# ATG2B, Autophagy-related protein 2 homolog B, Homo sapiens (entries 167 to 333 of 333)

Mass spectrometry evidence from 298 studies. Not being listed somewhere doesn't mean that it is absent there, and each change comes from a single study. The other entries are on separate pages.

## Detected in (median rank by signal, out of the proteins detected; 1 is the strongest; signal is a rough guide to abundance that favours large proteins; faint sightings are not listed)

LPS141 cells — no. 4600 of 6600 (1 study)
Mast97 cells — no. 5300 of 8700 (1 study)
iPSC-derived dopaminergic neurons — no. 5300 of 8800 (1 study)
breast tumor — no. 4600 of 6700 (1 study)
SW1463 cells — no. 5300 of 8600 (1 study)
SaOS-2 cells — no. 4800 of 7000 (1 study)
SK-MEL-2 cells — no. 5200 of 8000 (1 study)
SK-MEL-147 cells — no. 5100 of 8000 (1 study)
cholangiocytes — no. 5000 of 7500 (1 study)
LS1034 cells — no. 5100 of 7900 (1 study)
A2780 cells — no. 4900 of 7300 (1 study)
valve interstitial cells — no. 5100 of 7600 (1 study)
synovial membrane — no. 4800 of 7000 (1 study)
A375 cells — no. 5400 of 8600 (2 studies, 5300 to 5500)
MIA PaCa-2 cells — no. 5000 of 7400 (2 studies, 4200 to 5800)
MAST109 cells — no. 5500 of 8700 (1 study)
HUVEC — no. 5500 of 8900 (2 studies, 5300 to 5800)
BLM cells — no. 5200 of 7700 (1 study)
KCNR cells — no. 5500 of 8700 (1 study)
SW480 cells — no. 5500 of 8500 (3 studies, 4700 to 5500)
Huh7 cells (Homo sapiens with Severe acute respiratory syndrome coronavirus 2) — no. 5200 of 7600 (1 study)
22Rv1 cells — no. 5100 of 7300 (1 study)
NCI-H2030 cells — no. 5400 of 7900 (1 study)
T-REx-293 cells — no. 5700 of 8900 (1 study)
HCT116 cells — no. 5800 of 9000 (3 studies, 1700 to 6000)
HepG2 cells — no. 5800 of 8900 (2 studies, 5100 to 6400)
brain endothelial cells — no. 5700 of 8500 (1 study)
lung endothelial cells — no. 5700 of 8500 (1 study)
kidney endothelial cells — no. 5800 of 8500 (1 study)
liver endothelial cells — no. 5800 of 8400 (1 study)
aortic endothelial cells — no. 5900 of 8600 (1 study)
HT-29 cells — no. 6300 of 9400 (2 studies, 6100 to 6500)
ovarian tumor — no. 6200 of 8900 (1 study)
Merkel cell carcinoma xenograft tumor (Homo sapiens with Mus musculus) — no. 7100 of 11000 (1 study)
iPSC-derived cardiomyocytes — no. 7400 of 11000 (1 study)

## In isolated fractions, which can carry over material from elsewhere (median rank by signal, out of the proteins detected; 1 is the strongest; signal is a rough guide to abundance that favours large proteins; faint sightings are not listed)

iPSC-derived motor neurons, synaptosomes — no. 190 of 3300 (1 study)
brain white matter, myelin — no. 250 of 4600 (1 study)
angular gyrus, sarkosyl-insoluble fraction — no. 410 of 7500 (1 study)
cerebral cortex, sarkosyl-insoluble fraction — no. 430 of 1800 (1 study)
cerebral cortex, synaptoneurosomes — no. 1300 of 5400 (1 study)
fibroblasts, cytosol — no. 1600 of 6100 (1 study)
fibroblasts, cytosol (Homo sapiens with Murine respirovirus) — no. 1600 of 5900 (1 study)

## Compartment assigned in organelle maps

cytosol (UniProt gives preautophagosomal structure membrane and lipid droplet) — NCI-H727 cells, SGBS preadipocytes
cytosol, including cytoskeleton (UniProt gives preautophagosomal structure membrane and lipid droplet) — MCF7 cells, U251 cells

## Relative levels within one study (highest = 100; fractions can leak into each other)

COR-L24 cells 100, SU.86.86 cells 29, TT cells 23, KYSE-270 cells 9
HEK293T cells 100, RPE1 cells 90, U2OS cells 36, HCT116 cells 25
SW1990 cells 100, MIA PaCa-2 cells 47, Panc 10.05 cells 32, AsPC-1 cells 31, down to HPAC cells 25

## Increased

doxycycline-induced EWSR1-FLI1 knockdown vs untreated — human A673 Ewing sarcoma cells with doxycycline-inducible EWSR1-FLI1 shRNA — 1.6-fold (n=3)
cortical organoids (IDMA medium) vs undifferentiated iPSCs — 10-week cortical organoids differentiated from human induced pluripotent stem cells vs human induced pluripotent stem cells (UCLiOO017-A-1 line) — 1.8-fold (n=3)
cortical organoids (BrainPhys medium) vs undifferentiated iPSCs — 10-week cortical organoids differentiated from human induced pluripotent stem cells vs human induced pluripotent stem cells (UCLiOO017-A-1 line) — 2.1-fold (n=3)
14 days of differentiation (PBS) vs undifferentiated — human neural stem cells differentiated in culture for 14 days vs human neural stem cells in culture — 1.7-fold (n=3)
auxin-induced UPF1 depletion (18 h) vs DMSO — human HCT116 cells with auxin-inducible degron-tagged UPF1 — 1.7-fold (n=5)
auxin-induced UPF1 depletion (24 h) vs DMSO — human HCT116 cells with auxin-inducible degron-tagged UPF1 — 2.2-fold (n=4)
MLN4924 vs DMSO in cysteine-free medium — human HEK293T cells — quantified only in MLN cys-free (n=4)
day 1 vs day 0 of neuronal differentiation — H9 human embryonic stem cells differentiating into induced neurons by NGN2 induction — 1.4-fold (n=2)
day 2 vs day 0 of neuronal differentiation — H9 human embryonic stem cells differentiating into induced neurons by NGN2 induction — 1.6-fold (n=2)
day 4 vs day 0 of neuronal differentiation — H9 human embryonic stem cells differentiating into induced neurons by NGN2 induction — 1.3-fold (n=2)
day 6 vs day 0 of neuronal differentiation — H9 human embryonic stem cells differentiating into induced neurons by NGN2 induction — 1.3-fold (n=2); this study has 3 more such comparisons
ATG12 knockout vs wild type — human H9 embryonic stem cell-derived induced neurons at day 20 of differentiation — 1.3-fold (n=4)
day 7 of neuronal induction vs undifferentiated iPSCs — human iPSC-derived cells carrying doxycycline-inducible NGN2, cultured feeder-free — 3.5-fold (n=3)
day 14 of neuronal induction vs undifferentiated iPSCs — human iPSC-derived cells carrying doxycycline-inducible NGN2, cultured feeder-free — 3.4-fold (n=3)
day 7 of neuronal differentiation vs undifferentiated iPSCs — human KOLF2.1J iPSCs differentiated into neurons in culture — 1.9-fold (n=5)
day 10 of neuronal differentiation vs undifferentiated iPSCs — human KOLF2.1J iPSCs differentiated into neurons in culture — 2.8-fold (n=5)
day 14 of neuronal differentiation vs undifferentiated iPSCs — human KOLF2.1J iPSCs differentiated into neurons in culture — 3-fold (n=5)
day 21 of neuronal differentiation vs undifferentiated iPSCs — human KOLF2.1J iPSCs differentiated into neurons in culture — 3-fold (n=5)
day 28 of neuronal differentiation vs undifferentiated iPSCs — human KOLF2.1J iPSCs differentiated into neurons in culture — 2.2-fold (n=5)
day 15 of differentiation vs day 0, wild type — human LUHMES cells differentiated towards neurons in culture — 2.3-fold (n=3)
long-term estrogen-deprived (LTED) cells in their own estrogen-free medium vs parental cells in normal medium — human MCF7 breast cancer cells — 1.7-fold (n=3)
long-term estrogen deprivation vs parental regular medium — human MCF7 breast cancer cells — 1.6-fold (n=3)
radioresistant vs parental (radiosensitive) — human MDA-MB-231 triple-negative breast cancer cells — 1.9-fold (n=3)
PC3 prostate cancer cells vs benign RWPE-1 cells, both in MEM — human PC3 prostate cancer cells vs human RWPE-1 benign prostate epithelial cells — 1.6-fold (n=3)
palbociclib 6 days vs 2 days — human RPE1 cells arrested in G1 with palbociclib — 3.8-fold (n=3)
palbociclib alone (enlarged) vs palbociclib plus Torin1 for 6 days — human RPE1 cells arrested in G1 with palbociclib — 2.7-fold (n=3)

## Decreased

STBD1 siRNA knockdown vs control siRNA — human clear cell renal cell carcinoma (ccRCC) cell line cells — 2.3-fold (n=3)
embryoid bodies vs iPSCs — embryoid bodies differentiated from human hi12 iPSCs vs human hi12 induced pluripotent stem cells — 1.5-fold (n=3)
invasive carcinoma vs FOXJ1-negative epithelium — laser-microdissected epithelial cells from human fallopian tube lesions and high-grade serous carcinoma — 1.6-fold (n=6)
gefitinib-resistant HCC827/GR vs parental HCC827 — human HCC827 lung adenocarcinoma cells — 2.5-fold (n=3)
COX6B1 knockout vs wild type — human HEK293 cells — 1.7-fold (n=3)
hypoxia (1% O2, 1 week) vs normoxia (21% O2) — human HEK293 wild-type cells — 2.2-fold (n=3)
cPDS vs untreated — human HEK293T cells — 1.5-fold (n=5)
Torin2 (24 h) vs DMSO — human HMC3 microglial cells — 3.2-fold (n=3)
DMAG-17 (3 days) vs untreated — proliferative early-passage human IMR90 lung fibroblasts — 1.7-fold (n=3)
iPSC 201B7 vs parental dermal fibroblasts — human induced pluripotent stem cells 201B7 vs human dermal fibroblasts HDF1388 in culture — 2.3-fold (n=3)
day 7 of differentiation vs day 0 iPSCs — human Ff-I01 iPSCs differentiated into hepatocyte-like cells in 2D culture — 2-fold (n=3)
day 9 of differentiation vs day 0 iPSCs — human Ff-I01 iPSCs differentiated into hepatocyte-like cells in 2D culture — 1.8-fold (n=3)
CTL019 CAR-T cells (3 days) vs no CAR-T cells, non-targeting control — human JeKo-1 mantle cell lymphoma cells with CRISPR activation — 2.1-fold (n=3)
MALAT1 knockdown vs negative control — human LM3 hepatocellular carcinoma cells — quantified only in control (n=3)
5 uM brequinar (24 h) vs DMSO — human PaTu-8902 pancreatic cancer cells — 1.3-fold (n=3)
10 µM TBBPA vs DMSO (4 days) — in vitro differentiated human SGBS adipocytes — 1.6-fold (n=4)
10 µM TBBPA vs DMSO (8 days) — in vitro differentiated human SGBS adipocytes — 2-fold (n=4)
10 µM TCBPA vs DMSO (8 days) — in vitro differentiated human SGBS adipocytes — 1.6-fold (n=4)
FT671 vs DMSO, undifferentiated — human SH-SY5Y neuroblastoma cells — 1.6-fold (n=3)
differentiation for 10 days vs undifferentiated, wild type — human SH-SY5Y neuroblastoma cells — 1.9-fold (n=3)
hypoxia vs normoxia, both at pH 6.4 — human SW1222 colorectal cancer cells — 1.8-fold (n=3)

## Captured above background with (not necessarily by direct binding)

FLAG-RSK3 pull-down vs empty FLAG vector pull-down — anti-FLAG pull-downs from human 293GP cells — quantified only in FLAG-RSK3 (n=3)
HA-EDEM2 pull-down vs empty vector pull-down — anti-HA pull-downs from human A375 melanoma cells — 41-fold (n=3)
BirA*-TLK2 pull-down vs BirA* alone — streptavidin pull-downs of biotinylated proteins from human AD-293 cells transiently expressing BirA* fusions, grown with biotin — 2.8-fold (n=9)
RAF1 catalytic domain-TurboID vs GFP-TurboID, both serum starved for 20 h — streptavidin pull-downs of biotinylated proteins from human cells with doxycycline-inducible TurboID fusions — 2.1-fold (n=3)
RAF1 catalytic domain-TurboID vs GFP-TurboID, both amino acid starved for 30 min — streptavidin pull-downs of biotinylated proteins from human cells with doxycycline-inducible TurboID fusions — 2.4-fold (n=3)
PLK1-3HA pull-down vs control pull-down — anti-HA pull-downs from human cultured cells arrested in mitosis with nocodazole and treated with BI-2536 — quantified only in PLK1-3HA (n=6)
BirA-ADAR1 p150 EAA mutant vs BirA-GFP, both interferon alpha 2a treated — BioID proximity-labeling pull-downs from human Flp-In T-REx 293 cells — quantified only in p150 EAA IFN (n=3)
BirA*-FLAG-HDLBP induced (doxycycline) vs uninduced, both with biotin — streptavidin pull-downs of biotinylated proteins from human HEK293 Flp-In T-REx cells carrying BirA*-FLAG-HDLBP — quantified only in HDLBP BioID (n=2)
wild-type GCase pull-down vs empty vector control — anti-FLAG pull-downs from human Flp-In T-REx HEK293 cells inducibly expressing V5-FLAG-tagged GCase or empty vector — 3.7-fold (n=2)
E326K GCase pull-down vs empty vector control — anti-FLAG pull-downs from human Flp-In T-REx HEK293 cells inducibly expressing V5-FLAG-tagged GCase or empty vector — 4.8-fold (n=2)
TurboID-SCAPER pull-down vs untagged cells, both with combretastatin A4 — streptavidin pull-downs of biotinylated proteins from human Flp-In T-REx HEK293 cells — 2.2-fold (n=2)
GTPBP8 S124A-BirA* vs mitochondrial targeting sequence-BirA* control — streptavidin pull-downs of biotinylated proteins from mitochondria of human HEK293 Flp-In T-REx cells expressing BirA* fusions — 21-fold (n=3)
HA-miniTurboID-DPP9 S730A pull-down vs cells without bait, both with thapsigargin — streptavidin pull-downs of biotinylated proteins from human HEK293 DPP9 knockout Flp-In T-REx cells — quantified only in mTB-DPP9 S730A bait (n=2)
TwinStrep-AMPK alpha1 pull-down vs vector control pull-down — Strep affinity pull-downs from human HEK293T cells — quantified only in AMPK alpha1 bait (n=3)
BirA*-LSD1 pull-down vs BirA*-NLS — streptavidin pull-downs from human HEK293T cells transiently expressing BirA* fusion proteins — 11-fold (n=3)
HDAC1-BirA* pull-down vs BirA*-NLS — streptavidin pull-downs from human HEK293T cells transiently expressing BirA* fusion proteins — 9.6-fold (n=3)
BirA*-CoREST1 pull-down vs BirA*-NLS — streptavidin pull-downs from human HEK293T cells transiently expressing BirA* fusion proteins — 5.9-fold (n=3)
BirA*-PHF21A pull-down vs BirA*-NLS — streptavidin pull-downs from human HEK293T cells transiently expressing BirA* fusion proteins — 5.3-fold (n=3)
PSMC2-BirA* pull-down vs BirA* alone — streptavidin pull-downs from human HEK293T (Flp-In T-REx 293) cells with tetracycline-induced expression of the biotin ligase BirA*, grown with biotin — 5.1-fold (n=4)
TRMT112-BirA* pull-down vs BirA* alone — BioID streptavidin pull-downs from human HEK293T cells — 3.2-fold (n=5)
TRMT112-BirA* pull-down vs eGFP-BirA* — BioID streptavidin pull-downs from human HEK293T cells — 2.9-fold (n=5)
BioID1-LRRK2 pull-down vs BioID1 tag alone — BioID1 streptavidin pull-downs from human HEK293T cells — 8.5-fold (n=8)
BioID2-LRRK2 pull-down vs BioID2 tag alone — BioID2 streptavidin pull-downs from human HEK293T cells — 13-fold (n=9)
UltraID-MALT1 wild type vs UltraID-P2A-MALT1 control — streptavidin pull-downs of biotin-labelled proteins from MALT1-knockout Jurkat cells reconstituted with UltraID constructs — 7.1-fold (n=3)

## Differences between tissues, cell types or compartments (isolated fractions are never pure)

nucleus vs cytosol, resting cells — Homo sapiens CD4+ T cells — 3.3-fold lower (n=3)
membrane/organelle fraction vs cytosol, resting cells — Homo sapiens CD4+ T cells — 2.7-fold lower (n=3)
KURAMOCHI vs OVSAHO cells — Homo sapiens — 2-fold higher (n=6)
KURAMOCHI vs CAOV3 cells — Homo sapiens — 1.7-fold higher (n=6)

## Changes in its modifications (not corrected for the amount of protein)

S1526 phosphorylation (Q96BY7): 10% serum (10 min) vs untreated — human HaCaT cells — 9-fold higher (n=4)
S1579 phosphorylation (Q96BY7): hypoxia and glucose deprivation vs normoxia and glucose-replete — human 5637 bladder cancer cells — 2-fold lower (n=3)
S1579 phosphorylation (Q96BY7): vincristine vs untreated — human BE(2)-C MYCN-amplified neuroblastoma cells — 3-fold lower (n=3)
S1579 phosphorylation (Q96BY7): 10% serum (10 min) vs untreated — human DLD-1 cells — 12-fold lower (n=4)
S1579 phosphorylation (Q96BY7): 10% serum (10 min) vs untreated — human HepG2 cells — 82-fold lower (n=4)
S1579 phosphorylation (Q96BY7): cisplatin for 24 h vs untreated, V5-CT45 cells — human OVCAR5 ovarian cancer cells — 1.7-fold higher (n=4)
S1583 phosphorylation (Q96BY7): vincristine vs untreated — human BE(2)-C MYCN-amplified neuroblastoma cells — 2.1-fold lower (n=3)
S1583 phosphorylation (Q96BY7): 10% serum (10 min) vs untreated — human HaCaT cells — 71-fold lower (n=4)
S1583 phosphorylation (Q96BY7): cisplatin for 24 h vs untreated, V5-CT45 cells — human OVCAR5 ovarian cancer cells — 1.7-fold higher (n=4)
S1743 phosphorylation (Q96BY7): 30 min anti-IgM stimulation vs unstimulated, both with DMSO solvent — human BL-2 Burkitt lymphoma cells — 1.6-fold higher (n=2)
S1743 phosphorylation (Q96BY7): MRTX1257 (24 h) vs DMSO — human MIA PaCa-2 pancreatic cancer cells — 1.3-fold lower (n=4)
S1743 phosphorylation (Q96BY7): cisplatin for 24 h vs untreated, V5-CT45 cells — human OVCAR5 ovarian cancer cells — 1.8-fold lower (n=4)
S1767 phosphorylation (Q96BY7): 10% serum (10 min) vs untreated — human cardiac myocytes (HCM) in culture — 38-fold lower (n=4)
S240 phosphorylation (Q96BY7): 30 min anti-IgM stimulation vs unstimulated, both with DMSO solvent — human BL-2 Burkitt lymphoma cells — 2.3-fold higher (n=2)
S255 phosphorylation (Q96BY7): 30 min anti-IgM stimulation vs unstimulated, both with DMSO solvent — human BL-2 Burkitt lymphoma cells — 1.9-fold higher (n=2)
S255 phosphorylation (Q96BY7): 10% serum (10 min) vs untreated — human DLD-1 cells — 1.9-fold higher (n=4)
S255 phosphorylation (Q96BY7): MRTX1257 (24 h) vs DMSO — human MIA PaCa-2 pancreatic cancer cells — 1.5-fold lower (n=4)
S255 phosphorylation (Q96BY7): 10% serum (10 min) vs untreated — human ML-1 cells — 1.6-fold higher (n=4)
S255 phosphorylation (Q96BY7): SCF (8 min) vs untreated — human skin-derived mast cells cultured from skin — 4.4-fold higher (n=3)
S255 phosphorylation (Q96BY7): SCF (30 min) vs untreated — human skin-derived mast cells cultured from skin — 5.8-fold higher (n=3)
S255 phosphorylation (Q96BY7): SCF (8 min) vs untreated — human skin-derived mast cells cultured from foreskin tissue — 4.4-fold higher (n=3)
S255 phosphorylation (Q96BY7): SCF (30 min) vs untreated — human skin-derived mast cells cultured from foreskin tissue — 5.8-fold higher (n=3)
S255 phosphorylation (Q96BY7): MRTX1257 (24 h) vs DMSO — human SW837 colorectal cancer cells — 1.4-fold lower (n=4)
S255 phosphorylation (Q96BY7): hypoxia and glucose deprivation vs normoxia and glucose-replete — human T24 bladder cancer cells — 1.9-fold lower (n=3)
S379 phosphorylation (Q96BY7): 10% serum (10 min) vs untreated — human cardiac myocytes (HCM) in culture — 3.3-fold lower (n=4)
S495 phosphorylation (Q96BY7): 30 min anti-IgM stimulation vs unstimulated, both with DMSO solvent — human BL-2 Burkitt lymphoma cells — 2.3-fold higher (n=2)
S495 phosphorylation (Q96BY7): 10% serum (10 min) vs untreated — human DLD-1 cells — 18-fold higher (n=4)
S495 phosphorylation (Q96BY7): 10% serum (10 min) vs untreated — human HaCaT cells — 31-fold higher (n=4)
S495 phosphorylation (Q96BY7): 10% serum (10 min) vs untreated — human HepG2 cells — 9.2-fold higher (n=4)
S497 phosphorylation (Q96BY7): 30 min anti-IgM stimulation vs unstimulated, both with DMSO solvent — human BL-2 Burkitt lymphoma cells — 1.5-fold higher (n=2)
S497 phosphorylation (Q96BY7): 10% serum (10 min) vs untreated — human DLD-1 cells — 2.2-fold higher (n=4)
S497 phosphorylation (Q96BY7): 10% serum (10 min) vs untreated — human HaCaT cells — 3.3-fold higher (n=4)
S497 phosphorylation (Q96BY7): Salmonella infection (30 min) vs uninfected — human HCT116 cells — 2-fold higher (n=3)
S497 phosphorylation (Q96BY7): Salmonella infection (2 h) vs uninfected — human HCT116 cells — 1.9-fold higher (n=3)
S497 phosphorylation (Q96BY7): 10% serum (10 min) vs untreated — human MIA PaCa-2 cells — 1.6-fold higher (n=4)
S497 phosphorylation (Q96BY7): cisplatin for 24 h vs untreated, V5 control cells — human OVCAR5 ovarian cancer cells — quantified only in V5 untreated (n=4)
S497 phosphorylation (Q96BY7): cisplatin for 24 h vs untreated, V5-CT45 cells — human OVCAR5 ovarian cancer cells — quantified only in CT45 untreated (n=4)
S497 phosphorylation (Q96BY7): brigatinib (2.5 µM, 24 h) vs untreated — human OVCAR-8 ovarian cancer cells — 2.6-fold lower (n=3)
S497 phosphorylation (Q96BY7): USP7 inhibitor (2 h) vs untreated — human retinal pigment epithelial cells — 1.4-fold higher (n=3)
S497 phosphorylation (Q96BY7): USP7 inhibitor (4 h) vs untreated — human retinal pigment epithelial cells — 1.5-fold higher (n=2)
S497 phosphorylation (Q96BY7): SCF (8 min) vs untreated — human skin-derived mast cells cultured from skin — 3.5-fold higher (n=3)
S497 phosphorylation (Q96BY7): LB-100 (4 µM, 12 h) vs untreated — human SW-480 colorectal adenocarcinoma cells — 1.8-fold higher (n=4)
S886 phosphorylation (Q96BY7): rapamycin vs DMSO, both with anti-IgM — human BL-2 Burkitt lymphoma cells — 2.3-fold lower (n=2)
S886 phosphorylation (Q96BY7): cardiac progenitor cell EVs (30 min) vs PBS — human HMEC-1 microvascular endothelial cells — 1.6-fold higher (n=3)
S886 phosphorylation (Q96BY7): hypoxia and glucose deprivation vs normoxia and glucose-replete — human T24 bladder cancer cells — 2.5-fold lower (n=3)